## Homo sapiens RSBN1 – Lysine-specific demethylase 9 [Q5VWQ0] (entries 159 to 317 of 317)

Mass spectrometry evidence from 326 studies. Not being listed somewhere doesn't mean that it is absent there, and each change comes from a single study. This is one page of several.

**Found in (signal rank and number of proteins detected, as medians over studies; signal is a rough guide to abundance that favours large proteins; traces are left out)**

* BT-549 cells  #4400 of 7500 (1 study)
* HaCaT cells (Homo sapiens with Human alphaherpesvirus 1)  #4200 of 6600 (1 study)
* SW620 cells  #4200 of 6800 (3 studies, 3300 to 4800)
* DLD-1 cells  #5000 of 9300 (2 studies, 4700 to 5200)
* QBI-293 cells  #4300 of 7000 (1 study)
* pancreatic islets  #3900 of 5800 (2 studies, 3300 to 4600)
* tumor  #4100 of 6200 (1 study)
* luminal progenitor cells  #4000 of 5800 (1 study)
* PL-21 cells  #4000 of 5700 (1 study)
* RKO cells  #4500 of 7300 (3 studies, 3200 to 4500)
* exocrine pancreas  #4300 of 6700 (1 study)
* SK-MEL-2 cells  #4200 of 6600 (1 study)
* SU.86.86 cells  #4700 of 7900 (1 study)
* SW1990 cells  #4400 of 7000 (1 study)
* PC-3 cells  #4600 of 7500 (4 studies, 4500 to 4700)
* HepG2 cells  #4700 of 8000 (6 studies, 1400 to 5700)
* Huh7 cells  #4500 of 7300 (4 studies, 1200 to 5500)
* MM.1S cells  #4600 of 7600 (2 studies, 4200 to 5000)
* cultured cancer cells  #4800 of 8300 (1 study)
* PLB-985 cells  #4100 of 5900 (1 study)
* HEL92.1.7 cells  #4000 of 5800 (1 study)
* ovarian clear cell carcinoma cells  #4100 of 6100 (1 study)
* prostate cancer organoids  #4500 of 7100 (1 study)
* OCI-AML3 cells  #4100 of 6000 (1 study)
* OECM-1 cells  #4400 of 6700 (1 study)
* CD4+ T cells  #4700 of 7700 (2 studies)
* SaOS-2 cells  #4500 of 7000 (1 study)
* kidney tubular epithelial cells  #5200 of 9200 (1 study)
* 1321N1 cells  #5700 of 11000 (1 study)
* colorectal cancer organoids  #4400 of 6400 (1 study)
* retinal pigment epithelium  #4600 of 7100 (1 study)
* pancreatic neuroendocrine neoplasm  #4600 of 7000 (1 study)
* gastric cancer cell lines  #4800 of 7500 (1 study)
* transplanted colon organoids  #4500 of 6700 (1 study)
* K029A cells  #4500 of 6600 (1 study)
* lung  #5500 of 9800 (2 studies, 4900 to 6000)
* SW480 cells  #4800 of 7400 (6 studies, 3000 to 5400)
* OPM-2 cells  #5000 of 8100 (1 study)
* SK-MEL-147 cells  #5000 of 8000 (1 study)
* SNU-C5 cells (Homo sapiens with Escherichia coli)  #5400 of 9100 (1 study)
* SW1463 cells  #5200 of 8600 (1 study)
* lentoid bodies  #5200 of 8700 (1 study)
* dermal microvascular endothelial cells  #4500 of 6500 (1 study)
* LM2 cells  #4800 of 7400 (1 study)
* HaCaT cells  #4600 of 6600 (1 study)
* LS1034 cells  #5000 of 7900 (1 study)
* A2780 cells  #4900 of 7300 (1 study)
* MCF7 and T47D cells  #4900 of 7400 (1 study)
* hESC-derived organoids  #4800 of 7200 (1 study)
* SNU-C5 cells  #5100 of 8000 (1 study)
* NB1 cells  #5200 of 8300 (2 studies, 4600 to 5900)
* Merkel cell carcinoma xenograft tumor (Homo sapiens with Mus musculus)  #6000 of 11000 (1 study)
* A549 cells  #5200 of 8100 (4 studies, 4900 to 6600)
* liver metastasis  #4900 of 7000 (1 study)
* PANC-1 cells  #5300 of 8200 (2 studies, 5100 to 5500)
* IMR-90 cells  #5400 of 8500 (1 study)
* BLM cells  #5300 of 7700 (1 study)
* HEK293 Flp-In cells  #5600 of 8400 (1 study)
* 293T cells  #5300 of 7600 (1 study)
* NCI-H1975 cells  #5400 of 7900 (1 study)
* NCI-H2030 cells  #5500 of 7900 (1 study)
* HMC3 cells  #5500 of 8100 (2 studies, 5500 to 5600)
* T-REx-293 cells  #5900 of 8900 (1 study)
* OVCAR-3 cells  #5800 of 8700 (2 studies, 4700 to 6900)
* colorectal tumor  #6700 of 10000 (1 study)

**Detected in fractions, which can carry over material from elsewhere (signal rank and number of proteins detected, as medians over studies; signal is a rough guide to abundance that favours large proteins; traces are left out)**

* HEK293 cells, polysome fractions 11-20  #550 of 2300 (1 study)

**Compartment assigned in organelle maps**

* nucleus  U2OS cells, NCI-H1568 cells, NCI-H1975 cells, Flp-In 293 cells
* high-density nucleosol, including ribosome  HCC827 cells, MCF7 cells, NCI-H322 cells, U251 cells

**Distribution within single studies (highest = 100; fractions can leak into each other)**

* LCC2 cells 100, MCF7 cells 93, HCC1954 cells 60, HCC70 cells 57, down to HCC1187 cells 46
* MCF7 cells 100, BT-20 cells 100, HCC38 cells 81, SUM149PT cells 73, down to T47D cells 48
* COR-L24 cells 100, KYSE-270 cells 85, SU.86.86 cells 35, TT cells 4
* A431 cells 100, Jurkat cells 52, MCF7 cells 47, K562 cells 45, down to NCI-H2030 cells 17
* MIA PaCa-2 cells 100, SW1990 cells 30, HPAC cells 26, PANC-1 cells 15, down to AsPC-1 cells 2

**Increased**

* CR-1-31-B (10 nM, 36 h) vs DMSO, in human A375 melanoma cells: 1.7x (n=4)
* day 25 vs day 0 of differentiation, in human cerebral organoids derived from stem cells: 1.5x (n=4)
* day 43 vs day 0 of differentiation, in human cerebral organoids derived from stem cells: 1.4x (n=4)
* day 70 vs day 0 of differentiation, in human cerebral organoids derived from stem cells: 1.3x (n=4)
* embryoid bodies vs iPSCs, in embryoid bodies differentiated from human hi12 iPSCs vs human hi12 induced pluripotent stem cells: 1.5x (n=3)
* embryoid body differentiation vs undifferentiated stem cells, in embryoid bodies differentiated from human H9 embryonic stem cells vs human H9 embryonic stem cells: 1.3x (n=3)
* 25 µM mitragynine (24 h) vs DMSO vehicle, in human HT-29 colorectal adenocarcinoma cells: 2.4x (n=5)
* 50 µM mitragynine (24 h) vs DMSO vehicle, in human HT-29 colorectal adenocarcinoma cells: 3.6x (n=5)
* day 6 vs day 0 of neuronal differentiation, in H9 human embryonic stem cells differentiating into induced neurons by NGN2 induction: 1.6x (n=2)
* day 10 vs day 0 of neuronal differentiation, in H9 human embryonic stem cells differentiating into induced neurons by NGN2 induction: 1.5x (n=2)
* day 12 vs day 0 of neuronal differentiation, in H9 human embryonic stem cells differentiating into induced neurons by NGN2 induction: 1.7x (n=2)
* day 7 of neuronal induction vs undifferentiated iPSCs, in human iPSC-derived cells carrying doxycycline-inducible NGN2, cultured feeder-free: 1.6x (n=3)
* day 14 of neuronal induction vs undifferentiated iPSCs, in human iPSC-derived cells carrying doxycycline-inducible NGN2, cultured feeder-free: 1.9x (n=3)
* iPSC 201B7 vs parental dermal fibroblasts, in human induced pluripotent stem cells 201B7 vs human dermal fibroblasts HDF1388 in culture: 1.7x (n=3)
* day 3 of neuronal differentiation vs undifferentiated iPSCs, in human KOLF2.1J iPSCs differentiated into neurons in culture: 2.4x (n=5)
* day 7 of neuronal differentiation vs undifferentiated iPSCs, in human KOLF2.1J iPSCs differentiated into neurons in culture: 3.2x (n=5)
* day 10 of neuronal differentiation vs undifferentiated iPSCs, in human KOLF2.1J iPSCs differentiated into neurons in culture: 2.3x (n=5)
* day 14 of neuronal differentiation vs undifferentiated iPSCs, in human KOLF2.1J iPSCs differentiated into neurons in culture: 1.8x (n=5)
* day 21 of neuronal differentiation vs undifferentiated iPSCs, in human KOLF2.1J iPSCs differentiated into neurons in culture: 1.7x (n=5)
* chronic BRAF-inhibitor resistant vs parental, both DMSO-treated, in human K029A melanoma cells: 2.2x (n=3)
* large cell neuroendocrine carcinoma vs adenocarcinoma, in early-stage non-small cell lung cancer tumours: 1.6x (n=10)
* reconditioning with whole blood vs decellularized, in tissue-engineered human veins: 1.6x (n=15)

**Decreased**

* bleomycin (60 ug/mL, 72 h) vs DMSO control, in human A549 lung adenocarcinoma cells: 1.6x (n=5)
* osteogenic induction for 14 days vs growth medium (day 0), control shRNA cells, in human ASC/TERT1 adipose-derived mesenchymal stem cells carrying a control shRNA vector: 2.2x (n=3)
* EBV infection (4 days) vs uninfected, in primary B cells isolated from human peripheral blood and cultured: 1.6x (n=3)
* EBV infection (7 days) vs uninfected, in primary B cells isolated from human peripheral blood and cultured: 1.7x (n=3)
* EBV infection (14 days) vs uninfected, in primary B cells isolated from human peripheral blood and cultured: 1.5x (n=3)
* EBV infection (28 days) vs uninfected, in primary B cells isolated from human peripheral blood and cultured: 1.6x (n=3)
* SARS-CoV-2 infection (24 h) vs mock, in human Calu-3 cells: 1.4x (n=3)
* Torin2 (24 h) vs DMSO, in human HMC3 microglial cells: 2.1x (n=3)
* replicative senescent vs proliferative, in total lysate of human IMR90 lung fibroblasts: 1.5x (n=4)
* Inflachromene (5 days) vs untreated, in proliferative early-passage human IMR90 lung fibroblasts: 1.8x (n=3)
* DMAG-17 (3 days) vs untreated, in proliferative early-passage human IMR90 lung fibroblasts: 1.8x (n=3)
* Ngn2-induced neurons (18 days) vs hiPSCs, in human hiPSC-derived Ngn2-induced neurons vs human hiPSCs: 1.7x (n=2)
* ATG12 knockout vs wild type, in human H9 embryonic stem cell-derived induced neurons at day 20 of differentiation: 1.3x (n=4)
* day 60 vs day 5 of maturation, cTnC D65A mutant, in human iPSC-derived cardiomyocytes: 8.5x (n=3)
* day 11 of differentiation vs day 0 iPSCs, in human Ff-I01 iPSCs differentiated into hepatocyte-like cells in 2D culture: 1.5x (n=3)
* day 13 of differentiation vs day 0 iPSCs, in human Ff-I01 iPSCs differentiated into hepatocyte-like cells in 2D culture: 2.1x (n=3)
* day 17 of differentiation vs day 0 iPSCs, in human Ff-I01 iPSCs differentiated into hepatocyte-like cells in 2D culture: 2.2x (n=2)
* day 21 of differentiation vs day 0 iPSCs, in human Ff-I01 iPSCs differentiated into hepatocyte-like cells in 2D culture: 2.2x (n=3)
* MALAT1 knockdown vs negative control, in human LM3 hepatocellular carcinoma cells: quantified only in control (n=3)
* palbociclib (7 days) vs DMSO, in serum-containing medium, in human MDA-MB-231 breast cancer cells: 1.6x (n=2)
* palbociclib (7 days) vs DMSO, serum-free medium for the last 24 h, in human MDA-MB-231 breast cancer cells: 1.8x (n=3)
* 500 nM brequinar (7 days) vs DMSO, in human PaTu-8902 pancreatic cancer cells: 1.3x (n=3)
* day 8 vs day 0 of neuronal induction, 2D culture, in human ReNcell neural stem cells differentiated into neurons: 1.4x (n=2)
* day 18 vs day 0 of neuronal induction, 2D culture, in human ReNcell neural stem cells differentiated into neurons: 1.7x (n=2)
* differentiation for 10 days vs undifferentiated, wild type, in human SH-SY5Y neuroblastoma cells: 1.8x (n=3)
* temozolomide for 3 days vs untreated, in human U251 glioblastoma cells under continuous temozolomide treatment: 1.6x (n=5)
* temozolomide for 6 days vs untreated, in human U251 glioblastoma cells under continuous temozolomide treatment: 1.9x (n=5)
* temozolomide for 10 days vs untreated, in human U251 glioblastoma cells under continuous temozolomide treatment: 1.5x (n=5)
* H2O2 (60 min) vs untreated, in chromatin fraction of human U2OS cells: 1.6x (n=4)
* DON plus prostratin vs untreated, in human U937 promonocytic cells: 1.4x (n=3)
* aging vs control, in human WI-38 fibroblast cells: 2.2x

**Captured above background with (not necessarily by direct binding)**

* TCL1A antibody pull-down vs IgG isotype control, in immunoprecipitates from human chronic lymphocytic leukemia cells vs immunoprecipitates from human B-cell lysates: 3x (n=3)
* modified AMANZI A RNA pull-down vs sense control RNA pull-down, in RNA pull-downs from nuclear extract of human cultured cells: 2.2x (n=3)
* AMANZI G RNA pull-down vs sense control RNA pull-down, in RNA pull-downs from nuclear extract of human cultured cells: 2.7x (n=3)
* BirA*-ARGLU1 pull-down vs BirA* alone, both vehicle-treated, in BioID streptavidin pull-downs of BirA*-ARGLU1 from human Flp-In T-REx 293 cells vs streptavidin pull-downs of BirA* control from human Flp-In T-REx 293 cells: 84x (n=2)
* BirA-ADAR1 p110 vs BirA-GFP, both poly(I:C) treated, in BioID proximity-labeling pull-downs from human Flp-In T-REx 293 cells: quantified only in p110 poly(I:C) (n=3)
* nsp1-BioID2 pull-down vs BioID2-HA control pull-down, in streptavidin pull-downs of biotinylated proteins from human HEK293 cells expressing BioID2 fusions: quantified only in nsp1-BioID2 (n=2)
* full-length RNPS1-TurboID vs NLS-TurboID control, in streptavidin pull-downs of biotinylated proteins from human HEK293 Flp-In T-REx cells expressing FLAG-TurboID constructs: quantified only in RNPS1 full-length (n=4)
* RNPS1 C-terminal deletion-TurboID vs NLS-TurboID control, in streptavidin pull-downs of biotinylated proteins from human HEK293 Flp-In T-REx cells expressing FLAG-TurboID constructs: quantified only in RNPS1 DelC (n=4)
* full-length RNPS1-UltraID vs NLS-UltraID control, in streptavidin pull-downs of biotinylated proteins from human HEK293 Flp-In T-REx cells expressing Myc-UltraID constructs: quantified only in RNPS1 full-length (n=4)
* AMP-Rlig1 pull-down vs bead control, unstressed cells, in pull-downs with recombinant AMP-Rlig1 from lysates of human HEK293 Rlig1-knockout cells vs pull-downs with beads alone from lysates of human HEK293 Rlig1-knockout cells: 7.4x (n=3)
* AMP-Rlig1 pull-down vs bead control, menadione-treated cells, in pull-downs with recombinant AMP-Rlig1 from lysates of human HEK293 Rlig1-knockout cells vs pull-downs with beads alone from lysates of human HEK293 Rlig1-knockout cells: 4.6x (n=3)
* TRMT112-BirA* pull-down vs eGFP-BirA*, in BioID streptavidin pull-downs from human HEK293T cells: 3.3x (n=5)
* CEP70 CC1-2 fragment pull-down vs RAF1 control pull-down, in anti-FLAG pull-downs from human HEK293T cells transfected with N-terminal Strep-Flag-tagged constructs: quantified only in CEP70 CC1-2 (n=6)
* 3D spheres enriched for cancer stem cells vs adherent 2D culture, in primary high-grade serous ovarian cancer cells derived from patient ascites and cultured ex vivo: 2.7x (n=10)

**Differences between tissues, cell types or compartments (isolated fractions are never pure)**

* HUVECs vs iPSCs, in Homo sapiens: 2.2x lower (n=3)
* nucleus vs whole cell input, in human neural stem cells: 2x higher (n=4)

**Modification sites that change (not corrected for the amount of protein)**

* K252 acetylation (Q5VWQ0): KANSL2 knockout vs wild type, in human JJN3 multiple myeloma cells: 1.4x lower (n=4)
* S547 phosphorylation (Q5VWQ0): 10% serum (10 min) vs untreated, in human cardiac myocytes (HCM) in culture: 3.7x higher (n=4)
* S547 phosphorylation (Q5VWQ0): 10% serum (10 min) vs untreated, in human ML-1 cells: 1.7x higher (n=4)
* S547 phosphorylation (Q5VWQ0): SCF (8 min) vs untreated, in human skin-derived mast cells cultured from skin: quantified only in SCF 8 min (n=3)
* S554 phosphorylation (Q5VWQ0): bFGF (50 ng/ml, 5 min) vs PBS, both with DMSO pretreatment, in human D425 medulloblastoma cells: 1.4x higher (n=3)
* S81 phosphorylation (Q5VWQ0): 30 min anti-IgM stimulation vs unstimulated, both with DMSO solvent, in human BL-2 Burkitt lymphoma cells: 1.3x lower (n=2)
* S81 phosphorylation (Q5VWQ0): MRTX1257 (24 h) vs DMSO, in human NCI-H358 lung cancer cells: 1.8x lower (n=4)
* S81 phosphorylation (Q5VWQ0): MRTX1257 (24 h) vs DMSO, in human MIA PaCa-2 pancreatic cancer cells: 1.8x lower (n=4)
* S91 phosphorylation (Q5VWQ0): 4 days vs 0 min of differentiation, in human pluripotent stem cells differentiating into cerebral organoids: 1.7x higher (n=4)
* S91 phosphorylation (Q5VWQ0): 8 days vs 0 min of differentiation, in human pluripotent stem cells differentiating into cerebral organoids: 2x higher (n=4)
* S92 phosphorylation (Q5VWQ0): Prostetin (250 nM, 1 h) vs DMSO, both stimulated with bFGF, in human D425 medulloblastoma cells: 4x lower (n=3)
* S92 phosphorylation (Q5VWQ0): okadaic acid vs untreated, in human retinal pigment epithelial cells: 2.1x lower (n=3)
* S93 phosphorylation (Q5VWQ0): vvDD-IL2 vaccinia virus infection vs mock, in human PANC-1 pancreatic carcinoma cells: 1.3x higher (n=4)
* S93 phosphorylation (Q5VWQ0): 4 days vs 0 min of differentiation, in human pluripotent stem cells differentiating into cerebral organoids: 1.7x higher (n=4)
* S93 phosphorylation (Q5VWQ0): 8 days vs 0 min of differentiation, in human pluripotent stem cells differentiating into cerebral organoids: 1.9x higher (n=4)
* T236 phosphorylation (Q5VWQ0): 4 days vs 0 min of differentiation, in human pluripotent stem cells differentiating into cerebral organoids: 1.5x higher (n=4)
* T236 phosphorylation (Q5VWQ0): 8 days vs 0 min of differentiation, in human pluripotent stem cells differentiating into cerebral organoids: 1.8x higher (n=4)